## CNAG_00247 (Alpha-aminoadipic semialdehyde synthase), Cryptococcus neoformans [J9VL43]

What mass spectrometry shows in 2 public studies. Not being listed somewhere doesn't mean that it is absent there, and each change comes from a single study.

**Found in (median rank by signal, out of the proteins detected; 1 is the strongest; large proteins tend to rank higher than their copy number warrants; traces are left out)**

• cultured cells: rank 940 of 3500 (2 studies, 860 to 1000)

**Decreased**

• Cryptococcus neoformans serotype A strains cultured in YPD broth | latent isolate UgCl223 vs reference strain KN99α | 2.9-fold (n=4)
• Cryptococcus neoformans serotype A strains cultured in YPD broth | hypervirulent isolate UgCl422 vs reference strain KN99α | 3.5-fold (n=4)